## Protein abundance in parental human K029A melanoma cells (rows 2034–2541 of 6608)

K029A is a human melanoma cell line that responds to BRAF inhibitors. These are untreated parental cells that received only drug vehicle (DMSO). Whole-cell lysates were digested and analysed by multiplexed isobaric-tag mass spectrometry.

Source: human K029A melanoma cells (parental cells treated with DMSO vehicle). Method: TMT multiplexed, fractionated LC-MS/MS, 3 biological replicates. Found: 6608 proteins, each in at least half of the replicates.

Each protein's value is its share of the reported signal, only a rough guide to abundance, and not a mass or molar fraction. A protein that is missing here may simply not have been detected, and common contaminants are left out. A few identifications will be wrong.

gene,description,amount (%)
SVIL,Supervillin,0.017
HOOK1,Protein Hook homolog 1,0.017
MYBBP1A,Myb-binding protein 1A,0.017
WDHD1,WD repeat and HMG-box DNA-binding protein 1,0.017
UROD,Uroporphyrinogen decarboxylase,0.017
DEF6,Differentially expressed in FDCP 6 homolog,0.017
NUDT15,Nucleotide triphosphate diphosphatase NUDT15,0.017
PIK3R2,Phosphatidylinositol 3-kinase regulatory subunit beta,0.017
CFL2,Cofilin-2,0.017
PHF5A,PHD finger-like domain-containing protein 5A,0.017
HCCS,Holocytochrome c-type synthase,0.017
FAF2,FAS-associated factor 2,0.017
LMF2,Lipase maturation factor 2,0.017
WTAP,Pre-mRNA-splicing regulator WTAP,0.017
SBNO1,Protein strawberry notch homolog 1,0.017
AKT2,RAC-beta serine/threonine-protein kinase,0.017
LYAR,Cell growth-regulating nucleolar protein,0.017
SLC4A2,Anion exchange protein 2,0.017
AIP,AH receptor-interacting protein,0.017
SUPV3L1,"ATP-dependent RNA helicase SUPV3L1, mitochondrial",0.017
SREK1,Splicing regulatory glutamine/lysine-rich protein 1,0.017
ARMC9,LisH domain-containing protein ARMC9,0.017
PUS1,Pseudouridylate synthase 1 homolog,0.017
ANKMY2,Ankyrin repeat and MYND domain-containing protein 2,0.016
SH3GLB2,Endophilin-B2,0.016
CHD2,Chromodomain-helicase-DNA-binding protein 2,0.016
SNX9,Sorting nexin-9,0.016
DRAP1,Dr1-associated corepressor,0.016
CDK5RAP1,Mitochondrial tRNA methylthiotransferase CDK5RAP1,0.016
SYNCRIP,Heterogeneous nuclear ribonucleoprotein Q,0.016
SCAMP1,Secretory carrier-associated membrane protein 1,0.016
FXR2,RNA-binding protein FXR2,0.016
NDC80,Kinetochore protein NDC80 homolog,0.016
CMPK1,UMP-CMP kinase,0.016
DDB2,DNA damage-binding protein 2,0.016
LGALS3BP,Galectin-3-binding protein,0.016
NAGK,N-acetyl-D-glucosamine kinase,0.016
INPP5B,"Type II inositol 1,4,5-trisphosphate 5-phosphatase",0.016
PGM5,Phosphoglucomutase-like protein 5,0.016
BRD8,Bromodomain-containing protein 8,0.016
RIPK1,Receptor-interacting serine/threonine-protein kinase 1,0.016
SCFD1,Sec1 family domain-containing protein 1,0.016
EHMT2,Histone-lysine N-methyltransferase EHMT2,0.016
RAD23B,UV excision repair protein RAD23 homolog B,0.016
STK17A,Serine/threonine-protein kinase 17A,0.016
LUZP1,Leucine zipper protein 1,0.016
MTHFD2,"Bifunctional methylenetetrahydrofolate dehydrogenase/cyclohydrolase, mitochondrial",0.016
HLA-C,"HLA class I histocompatibility antigen, C alpha chain",0.016
SCCPDH,Saccharopine dehydrogenase-like oxidoreductase,0.016
LAS1L,Ribosomal biogenesis protein LAS1L,0.016
PIK3CB,"Phosphatidylinositol 4,5-bisphosphate 3-kinase catalytic subunit beta isoform",0.016
SEPTIN6,Septin-6,0.016
CTSA,Carboxypeptidase,0.016
PDLIM1,PDZ and LIM domain protein 1,0.016
PELP1,"Proline-, glutamic acid- and leucine-rich protein 1",0.016
ARPC4-TTLL3,Protein ARPC4-TTLL3,0.016
AGK,"Acylglycerol kinase, mitochondrial",0.016
DHRS7,Dehydrogenase/reductase SDR family member 7,0.016
TLN2,Talin-2,0.016
PRC1,Protein regulator of cytokinesis 1,0.016
EPS8,Epidermal growth factor receptor kinase substrate 8,0.016
SLC30A5,Proton-coupled zinc antiporter SLC30A5,0.016
MED1,Mediator of RNA polymerase II transcription subunit 1,0.016
RCN1,Reticulocalbin-1,0.016
CREBBP,CREB-binding protein,0.016
HAGH,"Hydroxyacylglutathione hydrolase, mitochondrial",0.016
AP2A2,AP-2 complex subunit alpha-2,0.016
TRMT1,tRNA (guanine(26)-N(2))-dimethyltransferase,0.016
C9orf78,Splicing factor C9orf78,0.016
HAT1,Histone acetyltransferase type B catalytic subunit,0.016
RRP7A,Ribosomal RNA-processing protein 7 homolog A,0.016
ZNF346,Zinc finger protein 346,0.016
NDUFAF2,NADH dehydrogenase [ubiquinone] 1 alpha subcomplex assembly factor 2,0.016
KIF21A,Kinesin-like protein KIF21A,0.016
UBE2L3,Ubiquitin-conjugating enzyme E2 L3,0.016
TAB1,TGF-beta-activated kinase 1 and MAP3K7-binding protein 1,0.016
RUFY1,RUN and FYVE domain-containing protein 1,0.016
ZGPAT,Zinc finger CCCH-type with G patch domain-containing protein,0.016
TBK1,Serine/threonine-protein kinase TBK1,0.016
CENPB,Major centromere autoantigen B,0.016
RCC1,Regulator of chromosome condensation,0.016
SH3BP1,SH3 domain-binding protein 1,0.016
MFGE8,Lactadherin,0.016
NOL8,Nucleolar protein 8,0.016
CDC42,Cell division control protein 42 homolog,0.016
RNPS1,RNA-binding protein with serine-rich domain 1,0.016
ERGIC3,Endoplasmic reticulum-Golgi intermediate compartment protein 3,0.016
RAI1,Retinoic acid-induced protein 1,0.016
FASTKD2,"FAST kinase domain-containing protein 2, mitochondrial",0.016
APOE,Apolipoprotein E,0.016
INTS5,Integrator complex subunit 5,0.016
NKTR,NK-tumor recognition protein,0.016
PRIM2,DNA primase large subunit,0.016
KIDINS220,Kinase D-interacting substrate of 220 kDa,0.016
PLK1,Serine/threonine-protein kinase PLK1,0.016
ITPA,Inosine triphosphate pyrophosphatase,0.016
PHPT1,14 kDa phosphohistidine phosphatase,0.016
BECN1,Beclin-1,0.016
NT5C3A,Cytosolic 5'-nucleotidase 3A,0.016
NDUFAF4,NADH dehydrogenase [ubiquinone] 1 alpha subcomplex assembly factor 4,0.016
CPOX,"Oxygen-dependent coproporphyrinogen-III oxidase, mitochondrial",0.016
HECTD1,E3 ubiquitin-protein ligase HECTD1,0.016
SLC16A3,Monocarboxylate transporter 4,0.016
PPP6C,Serine/threonine-protein phosphatase 6 catalytic subunit,0.016
GTF3C3,General transcription factor 3C polypeptide 3,0.016
DYNLL2,"Dynein light chain 2, cytoplasmic",0.016
HNRNPH2,Heterogeneous nuclear ribonucleoprotein H2,0.016
RTF2,Replication termination factor 2,0.016
PGRMC2,Membrane-associated progesterone receptor component 2,0.016
NFS1,Cysteine desulfurase,0.016
ZNF326,DBIRD complex subunit ZNF326,0.016
TRIM32,E3 ubiquitin-protein ligase TRIM32,0.016
ZNF598,E3 ubiquitin-protein ligase ZNF598,0.016
AIMP2,Aminoacyl tRNA synthase complex-interacting multifunctional protein 2,0.016
TPD52L2,Tumor protein D54,0.016
HABP4,Intracellular hyaluronan-binding protein 4,0.016
NBEAL1,Neurobeachin-like protein 1,0.016
DUT,"Deoxyuridine 5'-triphosphate nucleotidohydrolase, mitochondrial",0.016
PEX1,Peroxisomal ATPase PEX1,0.016
INTS7,Integrator complex subunit 7,0.016
SMS,Spermine synthase,0.016
TCEAL4,Transcription elongation factor A protein-like 4,0.016
FAH,Fumarylacetoacetase,0.016
ACSS2,"Acetyl-coenzyme A synthetase, cytoplasmic",0.016
PPM1A,Protein phosphatase 1A,0.016
RPL36A,60S ribosomal protein L36a,0.016
PRKAG1,5'-AMP-activated protein kinase subunit gamma-1,0.016
WDR46,WD repeat-containing protein 46,0.016
HARS1,"Histidine--tRNA ligase, cytoplasmic",0.016
COPS6,COP9 signalosome complex subunit 6,0.016
GTPBP1,GTP-binding protein 1,0.016
FGD4,"FYVE, RhoGEF and PH domain-containing protein 4",0.016
SPATS2L,SPATS2-like protein,0.016
RFC3,Replication factor C subunit 3,0.016
PHLDB2,Pleckstrin homology-like domain family B member 2,0.016
CD46,Membrane cofactor protein,0.016
WDR74,WD repeat-containing protein 74,0.016
TPMT,Thiopurine S-methyltransferase,0.016
KAT7,Histone acetyltransferase KAT7,0.016
PHC2,Polyhomeotic-like protein 2,0.016
RPP25L,Ribonuclease P protein subunit p25-like protein,0.016
SEH1L,Nucleoporin SEH1,0.016
TBC1D23,TBC1 domain family member 23,0.016
USP15,Ubiquitin carboxyl-terminal hydrolase 15,0.016
VPS13A,Intermembrane lipid transfer protein VPS13A,0.016
FAF1,FAS-associated factor 1,0.016
YTHDF1,YTH domain-containing family protein 1,0.016
WDR82,WD repeat-containing protein 82,0.016
GIT1,ARF GTPase-activating protein GIT1,0.016
SARM1,NAD(+) hydrolase SARM1,0.016
STAT5A,Signal transducer and activator of transcription 5A,0.016
AFG2A,ATPase family gene 2 protein homolog A,0.016
CLPB,Caseinolytic peptidase B protein homolog,0.016
MRPL28,Large ribosomal subunit protein bL28m,0.016
ACYP1,Acylphosphatase,0.016
AP1B1,AP-1 complex subunit beta-1,0.016
GOLGA5,Golgin subfamily A member 5,0.016
CC2D1A,Coiled-coil and C2 domain-containing protein 1A,0.016
ZC3H4,Zinc finger CCCH domain-containing protein 4,0.016
RPL8,Large ribosomal subunit protein uL2,0.016
SPC24,Kinetochore protein Spc24,0.016
FTO,Alpha-ketoglutarate-dependent dioxygenase FTO,0.016
TTC27,Tetratricopeptide repeat protein 27,0.016
MRPL11,Large ribosomal subunit protein uL11m,0.016
HEATR5B,HEAT repeat-containing protein 5B,0.016
PTBP3,Polypyrimidine tract-binding protein 3,0.016
ABCD3,ATP-binding cassette sub-family D member 3,0.016
IRAK4,Interleukin-1 receptor-associated kinase 4,0.015
ATR,Serine/threonine-protein kinase ATR,0.015
REXO2,"Oligoribonuclease, mitochondrial",0.015
EPHA4,Ephrin type-A receptor 4,0.015
USP39,Ubiquitin carboxyl-terminal hydrolase 39,0.015
IKBKG,NF-kappa-B essential modulator,0.015
STX7,Syntaxin-7,0.015
SEC23A,Protein transport protein Sec23A,0.015
TOMM40,Mitochondrial import receptor subunit TOM40 homolog,0.015
POLD1,DNA polymerase,0.015
STAMBP,STAM-binding protein,0.015
PSMD12,26S proteasome non-ATPase regulatory subunit 12,0.015
NCOA2,Nuclear receptor coactivator 2,0.015
WASH2P,WAS protein family homolog 2,0.015
ARAP1,"Arf-GAP with Rho-GAP domain, ANK repeat and PH domain-containing protein 1",0.015
C8orf33,UPF0488 protein C8orf33,0.015
TNPO1,Transportin-1,0.015
ZZEF1,Zinc finger ZZ-type and EF-hand domain-containing protein 1,0.015
CDK9,Cyclin-dependent kinase 9,0.015
NHSL1,NHS-like protein 1,0.015
SNRPB2,U2 small nuclear ribonucleoprotein B'',0.015
CMBL,Carboxymethylenebutenolidase homolog,0.015
STRN,Striatin,0.015
RPLP2,Large ribosomal subunit protein P2,0.015
DYNLRB1,Dynein light chain roadblock-type 1,0.015
RAD51AP1,RAD51-associated protein 1,0.015
LAMP1,Lysosome-associated membrane glycoprotein 1,0.015
RNF149,E3 ubiquitin-protein ligase RNF149,0.015
GGA3,ADP-ribosylation factor-binding protein GGA3,0.015
MORC3,MORC family CW-type zinc finger protein 3,0.015
GTF2F2,General transcription factor IIF subunit 2,0.015
DDX20,Probable ATP-dependent RNA helicase DDX20,0.015
RABGGTA,Geranylgeranyl transferase type-2 subunit alpha,0.015
AVL9,Late secretory pathway protein AVL9 homolog,0.015
SAAL1,Protein SAAL1,0.015
SRPRB,Signal recognition particle receptor subunit beta,0.015
PARP4,Protein mono-ADP-ribosyltransferase PARP4,0.015
WDR7,WD repeat-containing protein 7,0.015
TRAPPC3,Trafficking protein particle complex subunit,0.015
OCA2,P protein,0.015
VPS29,Vacuolar protein sorting-associated protein 29,0.015
GAS2L3,GAS2-like protein 3,0.015
SARS,"Serine--tRNA ligase, cytoplasmic",0.015
SH3PXD2B,SH3 and PX domain-containing protein 2B,0.015
DNAJA2,DnaJ homolog subfamily A member 2,0.015
ABHD16A,Phosphatidylserine lipase ABHD16A,0.015
CYBRD1,Plasma membrane ascorbate-dependent reductase CYBRD1,0.015
RPL11,Large ribosomal subunit protein uL5,0.015
GSDME,Gasdermin-E,0.015
CLIC4,Chloride intracellular channel protein 4,0.015
STX3,Syntaxin-3,0.015
TTYH2,Protein tweety homolog 2,0.015
CAPN7,Calpain-7,0.015
SYNJ1,Synaptojanin-1,0.015
NBN,Nibrin,0.015
RPS5,40S ribosomal protein S5,0.015
DNAJC16,DnaJ homolog subfamily C member 16,0.015
CLN5,Ceroid-lipofuscinosis neuronal protein 5,0.015
GPHN,Gephyrin,0.015
SPAG7,Sperm-associated antigen 7,0.015
ABT1,Activator of basal transcription 1,0.015
C2orf49,Ashwin,0.015
EXOC4,Exocyst complex component 4,0.015
CDC23,Cell division cycle protein 23 homolog,0.015
QPRT,Nicotinate-nucleotide pyrophosphorylase [carboxylating],0.015
THOC3,THO complex subunit 3,0.015
MELK,Maternal embryonic leucine zipper kinase,0.015
PTPN9,Tyrosine-protein phosphatase non-receptor type 9,0.015
COPS7A,COP9 signalosome complex subunit 7a,0.015
ZFAND5,AN1-type zinc finger protein 5,0.015
CPSF7,Cleavage and polyadenylation specificity factor subunit 7,0.015
CSTF3,Cleavage stimulation factor subunit 3,0.015
LAMTOR2,Ragulator complex protein LAMTOR2,0.015
UNG,Uracil-DNA glycosylase,0.015
DHX8,ATP-dependent RNA helicase DHX8,0.015
DMXL1,DmX-like protein 1,0.015
TFG,Protein TFG,0.015
DPP3,Dipeptidyl peptidase 3,0.015
PYCR2,Pyrroline-5-carboxylate reductase 2,0.015
KIF20B,Kinesin-like protein KIF20B,0.015
SRSF7,Serine/arginine-rich splicing factor 7,0.015
MRPS22,Small ribosomal subunit protein mS22,0.015
THADA,tRNA (32-2'-O)-methyltransferase regulator THADA,0.015
SEC13,Protein SEC13 homolog,0.015
SFXN3,Sideroflexin,0.015
LRSAM1,E3 ubiquitin-protein ligase LRSAM1,0.015
MRPL24,Large ribosomal subunit protein uL24m,0.015
ECT2,Protein ECT2,0.015
METTL9,Protein-L-histidine N-pros-methyltransferase,0.015
ADRM1,Proteasomal ubiquitin receptor ADRM1,0.015
MSI2,RNA-binding protein Musashi homolog 2,0.015
NOC4L,Nucleolar complex protein 4 homolog,0.015
FNBP1,Formin-binding protein 1,0.015
HEATR5A,HEAT repeat-containing protein 5A,0.015
AP1G1,AP-1 complex subunit gamma-1,0.015
CLSPN,Claspin,0.015
PMM2,Phosphomannomutase 2,0.015
STX17,Syntaxin-17,0.015
MARK2,Serine/threonine-protein kinase MARK2,0.015
SLC45A2,Membrane-associated transporter protein,0.015
PLPBP,Pyridoxal phosphate homeostasis protein,0.015
PPP2R2A,Serine/threonine-protein phosphatase 2A 55 kDa regulatory subunit B alpha isoform,0.015
RAB18,Ras-related protein Rab-18,0.015
SUGP1,SURP and G-patch domain-containing protein 1,0.015
MBD1,Methyl-CpG-binding domain protein 1,0.015
MAGEC1,Melanoma-associated antigen C1,0.015
ARHGEF18,Rho guanine nucleotide exchange factor 18,0.015
PLEKHB2,Pleckstrin homology domain-containing family B member 2,0.015
ZFP91,E3 ubiquitin-protein ligase ZFP91,0.015
EXOC5,Exocyst complex component 5,0.015
SEC61A1,"cDNA FLJ59739, highly similar to Protein transport protein Sec61 subunit alpha isoform 1",0.015
UPF3B,Regulator of nonsense transcripts 3B,0.015
LARP4B,La-related protein 4B,0.015
EARS2,"Nondiscriminating glutamyl-tRNA synthetase EARS2, mitochondrial",0.015
MPP1,55 kDa erythrocyte membrane protein,0.015
RPF1,Ribosome production factor 1,0.015
PIK3R1,Phosphatidylinositol 3-kinase regulatory subunit alpha,0.015
ZFYVE19,Abscission/NoCut checkpoint regulator,0.015
OCRL,Inositol polyphosphate 5-phosphatase OCRL,0.015
UBLCP1,Ubiquitin-like domain-containing CTD phosphatase 1,0.015
MAT2B,Methionine adenosyltransferase 2 subunit beta,0.015
DDX39A,ATP-dependent RNA helicase DDX39A,0.015
OGFOD1,Prolyl 3-hydroxylase OGFOD1,0.015
PSME3,Proteasome activator complex subunit 3,0.015
USP32,Ubiquitin carboxyl-terminal hydrolase 32,0.015
RRP1,Ribosomal RNA processing protein 1 homolog A,0.015
GTF2H4,General transcription factor IIH subunit 4,0.015
VPS8,Vacuolar protein sorting-associated protein 8 homolog,0.015
OS9,Protein OS-9,0.015
NUP88,Nuclear pore complex protein Nup88,0.015
TAGLN2,Transgelin-2,0.015
PCYT1A,Choline-phosphate cytidylyltransferase A,0.015
PACSIN3,Protein kinase C and casein kinase substrate in neurons protein 3,0.015
CASP10,Caspase-10,0.015
MCM7,DNA replication licensing factor MCM7,0.015
A0A096LPI6,Uncharacterized protein,0.015
PRKAA1,5'-AMP-activated protein kinase catalytic subunit alpha-1,0.015
DNAJA3,"DnaJ homolog subfamily A member 3, mitochondrial",0.015
SKA1,SKA complex subunit 1,0.015
MYDGF,Myeloid-derived growth factor,0.015
CDK4,Cyclin-dependent kinase 4,0.014
ESYT2,Extended synaptotagmin-2,0.014
PRMT5,Protein arginine N-methyltransferase 5,0.014
ANXA7,Annexin A7,0.014
UCHL5,Ubiquitin carboxyl-terminal hydrolase,0.014
VTA1,Vacuolar protein sorting-associated protein VTA1 homolog,0.014
MAPRE3,Microtubule-associated protein RP/EB family member 3,0.014
MAP1S,Microtubule-associated protein 1S,0.014
PTPA,Serine/threonine-protein phosphatase 2A activator,0.014
EBNA1BP2,"EBNA1 binding protein 2, isoform CRA_d",0.014
PHAX,Phosphorylated adapter RNA export protein,0.014
POM121,Nuclear envelope pore membrane protein POM 121,0.014
ICAM1,Intercellular adhesion molecule 1,0.014
FMR1,Fragile X messenger ribonucleoprotein 1,0.014
SELENOS,Selenoprotein S,0.014
ABI2,Abl interactor 2,0.014
UBE4A,Ubiquitin conjugation factor E4 A,0.014
NDST1,Bifunctional heparan sulfate N-deacetylase/N-sulfotransferase 1,0.014
TRAF4,TNF receptor-associated factor 4,0.014
KMT2A,Histone-lysine N-methyltransferase 2A,0.014
PLEKHM2,Pleckstrin homology domain-containing family M member 2,0.014
GOSR2,Golgi SNAP receptor complex member 2,0.014
ATP5MG,"ATP synthase F(0) complex subunit g, mitochondrial",0.014
CSTF1,Cleavage stimulation factor subunit 1,0.014
BMS1,Ribosome biogenesis protein BMS1 homolog,0.014
NDE1,Nuclear distribution protein nudE homolog 1,0.014
TOR1AIP2,Torsin-1A-interacting protein 2,0.014
HMGB2,High mobility group protein B2,0.014
CDC42BPB,Serine/threonine-protein kinase MRCK beta,0.014
DDX55,ATP-dependent RNA helicase DDX55,0.014
KAT8,Histone acetyltransferase KAT8,0.014
ME1,NADP-dependent malic enzyme,0.014
SLC7A5,Large neutral amino acids transporter small subunit 1,0.014
SCO2,"Protein SCO2 homolog, mitochondrial",0.014
STAU2,Double-stranded RNA-binding protein Staufen homolog 2,0.014
ZNF280C,Zinc finger protein 280C,0.014
CNN3,Calponin-3,0.014
JMJD1C,Probable JmjC domain-containing histone demethylation protein 2C,0.014
RPRD2,Regulation of nuclear pre-mRNA domain-containing protein 2,0.014
WASHC5,WASH complex subunit 5,0.014
RAB35,Ras-related protein Rab-35,0.014
ARFGAP2,ADP-ribosylation factor GTPase-activating protein 2,0.014
PPP1R8,Nuclear inhibitor of protein phosphatase 1,0.014
PPP4R2,Serine/threonine-protein phosphatase 4 regulatory subunit 2,0.014
MAP1B,Microtubule-associated protein 1B,0.014
H1-10,Histone H1.10,0.014
IGSF8,Immunoglobulin superfamily member 8,0.014
SFSWAP,"Splicing factor, suppressor of white-apricot homolog",0.014
CFAP298,Cilia- and flagella-associated protein 298,0.014
RPL27,60S ribosomal protein L27,0.014
RREB1,Ras-responsive element-binding protein 1,0.014
ABL2,Tyrosine-protein kinase ABL2,0.014
FOXK2,Forkhead box protein K2,0.014
SMYD5,Protein-lysine N-trimethyltransferase SMYD5,0.014
GNS,N-acetylglucosamine-6-sulfatase,0.014
ANAPC5,Anaphase-promoting complex subunit 5,0.014
RRP15,RRP15-like protein,0.014
ERGIC1,Endoplasmic reticulum-Golgi intermediate compartment protein 1,0.014
CD2BP2,CD2 antigen cytoplasmic tail-binding protein 2,0.014
PHF14,PHD finger protein 14,0.014
METTL3,N(6)-adenosine-methyltransferase catalytic subunit METTL3,0.014
RUNX3,Runt-related transcription factor 3,0.014
YME1L1,ATP-dependent zinc metalloprotease YME1L1,0.014
TRIM2,Tripartite motif-containing protein 2,0.014
GAK,Cyclin-G-associated kinase,0.014
ATP6V1B2,"V-type proton ATPase subunit B, brain isoform",0.014
MRPL41,Large ribosomal subunit protein mL41,0.014
MTR,Methionine synthase,0.014
EMC7,Endoplasmic reticulum membrane protein complex subunit 7,0.014
METAP2,Methionine aminopeptidase 2,0.014
LDLR,Low-density lipoprotein receptor,0.014
ZNF451,E3 SUMO-protein ligase ZNF451,0.014
ASPSCR1,Tether containing UBX domain for GLUT4,0.014
ENSA,Alpha-endosulfine,0.014
FAR1,Fatty acyl-CoA reductase 1,0.014
GMPR2,GMP reductase,0.014
WASF2,Actin-binding protein WASF2,0.014
SLC7A1,High affinity cationic amino acid transporter 1,0.014
ATL2,Atlastin-2,0.014
GNAI1,Guanine nucleotide-binding protein G(i) subunit alpha-1,0.014
WDR70,WD repeat-containing protein 70,0.014
HADH,"Hydroxyacyl-coenzyme A dehydrogenase, mitochondrial",0.014
UNC119,Protein unc-119 homolog A,0.014
GOLM2,Protein GOLM2,0.014
SLC38A10,Solute carrier family 38 member 10,0.014
AFF4,AF4/FMR2 family member 4,0.014
METAP1,Methionine aminopeptidase 1,0.014
SDHA,"Succinate dehydrogenase [ubiquinone] flavoprotein subunit, mitochondrial",0.014
RGPD8,RANBP2-like and GRIP domain-containing protein 8,0.014
CHUK,Inhibitor of nuclear factor kappa-B kinase subunit alpha,0.014
RAE1,mRNA export factor,0.014
STK39,STE20/SPS1-related proline-alanine-rich protein kinase,0.014
HIBADH,"3-hydroxyisobutyrate dehydrogenase, mitochondrial",0.014
NPTN,Neuroplastin,0.014
BRIX1,Ribosome biogenesis protein BRX1 homolog,0.014
IGF2BP2,Insulin-like growth factor 2 mRNA-binding protein 2,0.014
TCEA1,Transcription elongation factor A protein 1,0.014
CEP250,Centrosome-associated protein CEP250,0.014
GTF2H2,General transcription factor IIH subunit 2,0.014
PPIL4,Peptidyl-prolyl cis-trans isomerase-like 4,0.014
UBE2Z,Ubiquitin-conjugating enzyme E2 Z,0.014
NDUFA7,NADH dehydrogenase [ubiquinone] 1 alpha subcomplex subunit 7,0.014
PIP4K2C,Phosphatidylinositol 5-phosphate 4-kinase type-2 gamma,0.014
SLU7,Pre-mRNA-splicing factor SLU7,0.014
PSME2,Proteasome activator complex subunit 2,0.014
PSMD5,26S proteasome non-ATPase regulatory subunit 5,0.014
SF3B5,Splicing factor 3B subunit 5,0.014
DTL,Denticleless protein homolog,0.014
NSUN5,28S rRNA (cytosine-C(5))-methyltransferase,0.014
RPAP1,RNA polymerase II-associated protein 1,0.014
TAF6,Transcription initiation factor TFIID subunit 6,0.014
TIMELESS,Protein timeless homolog,0.014
PFDN2,Prefoldin subunit 2,0.014
CARS2,"Probable cysteine--tRNA ligase, mitochondrial",0.014
AARSD1,Alanyl-tRNA editing protein Aarsd1,0.014
DNAJC2,DnaJ homolog subfamily C member 2,0.014
POMGNT1,"Protein O-linked-mannose beta-1,2-N-acetylglucosaminyltransferase 1",0.014
SIRT1,NAD-dependent protein deacetylase sirtuin-1,0.014
TMEM163,Transmembrane protein 163,0.014
DHX57,Putative ATP-dependent RNA helicase DHX57,0.014
EIF2B1,Translation initiation factor eIF2B subunit alpha,0.014
SLC1A5,Neutral amino acid transporter B(0),0.014
ANP32A,Acidic leucine-rich nuclear phosphoprotein 32 family member A,0.014
DLG1,Disks large homolog 1,0.014
SRGAP1,SLIT-ROBO Rho GTPase-activating protein 1,0.014
NEDD8-MDP1,NEDD8-MDP1 readthrough,0.014
NSMCE2,E3 SUMO-protein ligase NSE2,0.014
CDYL,Chromodomain Y-like protein,0.014
WIZ,Protein Wiz,0.014
TFB2M,"Dimethyladenosine transferase 2, mitochondrial",0.014
PMS1,PMS1 protein homolog 1,0.014
DCPS,m7GpppX diphosphatase,0.014
POLR1G,DNA-directed RNA polymerase I subunit RPA34,0.014
PTDSS1,Phosphatidylserine synthase 1,0.014
DENR,Density-regulated protein,0.014
MAP4K4,Mitogen-activated protein kinase kinase kinase kinase 4,0.014
MAN2B1,Lysosomal alpha-mannosidase,0.014
ZWINT,Outer kinetochore KNL1 complex subunit ZWINT,0.014
EXOC8,Exocyst complex component 8,0.014
TBC1D2B,TBC1 domain family member 2B,0.014
TELO2,Telomere length regulation protein TEL2 homolog,0.014
PRCC,Proline-rich protein PRCC,0.014
GUSB,Beta-glucuronidase,0.014
POLE,DNA polymerase epsilon catalytic subunit A,0.014
MOV10,Helicase MOV-10,0.014
MVD,Diphosphomevalonate decarboxylase,0.014
BRSK1,Serine/threonine-protein kinase BRSK1,0.014
DFFA,DNA fragmentation factor subunit alpha,0.014
DNAJC10,DnaJ homolog subfamily C member 10,0.014
APOOL,MICOS complex subunit MIC27,0.014
NDUFS6,"NADH dehydrogenase [ubiquinone] iron-sulfur protein 6, mitochondrial",0.014
EIF3F,Eukaryotic translation initiation factor 3 subunit F,0.014
CYP51A1,Lanosterol 14-alpha demethylase,0.014
DHX16,Pre-mRNA-splicing factor ATP-dependent RNA helicase DHX16,0.014
LSM14B,Protein LSM14 homolog B,0.014
COPG2,Coatomer subunit gamma-2,0.014
ZCCHC17,Nucleolar protein of 40 kDa,0.014
DDX52,Probable ATP-dependent RNA helicase DDX52,0.014
TRIP4,Activating signal cointegrator 1,0.014
NUP210,Nuclear pore membrane glycoprotein 210,0.014
ISCU,Iron-sulfur cluster assembly enzyme ISCU,0.014
NUDT4,Diphosphoinositol polyphosphate phosphohydrolase 2,0.014
STRN3,Striatin-3,0.014
MKRN2,E3 ubiquitin-protein ligase makorin-2,0.014
DCTN3,Dynactin subunit 3,0.014
TUT7,Terminal uridylyltransferase 7,0.014
GDF15,Growth/differentiation factor 15,0.014
INPPL1,"Phosphatidylinositol 3,4,5-trisphosphate 5-phosphatase 2",0.013
MAP2K1,Dual specificity mitogen-activated protein kinase kinase 1,0.013
ATP6V1F,V-type proton ATPase subunit F,0.013
PXN,Paxillin,0.013
MRPS15,Small ribosomal subunit protein uS15m,0.013
TIMMDC1,"Complex I assembly factor TIMMDC1, mitochondrial",0.013
PPP4C,Serine/threonine-protein phosphatase 4 catalytic subunit,0.013
SNX5,Sorting nexin-5,0.013
RHOT2,Mitochondrial Rho GTPase 2,0.013
FAM98A,Protein FAM98A,0.013
TECR,Very-long-chain enoyl-CoA reductase,0.013
MACO1,Macoilin,0.013
MRPL15,Large ribosomal subunit protein uL15m,0.013
MRPL27,Large ribosomal subunit protein bL27m,0.013
IMPDH1,Inosine-5'-monophosphate dehydrogenase 1,0.013
WDR5,WD repeat-containing protein 5,0.013
PRKRA,Interferon-inducible double-stranded RNA-dependent protein kinase activator A,0.013
VPS53,Vacuolar protein sorting-associated protein 53 homolog,0.013
ERBIN,Erbin,0.013
MOCS3,Adenylyltransferase and sulfurtransferase MOCS3,0.013
LAMTOR1,Ragulator complex protein LAMTOR1,0.013
PLAA,Phospholipase A-2-activating protein,0.013
XPO4,Exportin-4,0.013
TRIP10,Cdc42-interacting protein 4,0.013
LPCAT1,Lysophosphatidylcholine acyltransferase 1,0.013
RPS27L,40S ribosomal protein S27,0.013
VRK1,Serine/threonine-protein kinase VRK1,0.013
NOL9,Polynucleotide 5'-hydroxyl-kinase NOL9,0.013
A0A3B3ISG8,"NADH dehydrogenase [ubiquinone] 1 alpha subcomplex subunit 9, mitochondrial",0.013
RAB21,Ras-related protein Rab-21,0.013
DIMT1,Dimethyladenosine transferase,0.013
HMG20B,SWI/SNF-related matrix-associated actin-dependent regulator of chromatin subfamily E member 1-related,0.013
COTL1,Coactosin-like protein,0.013
TP53RK,EKC/KEOPS complex subunit TP53RK,0.013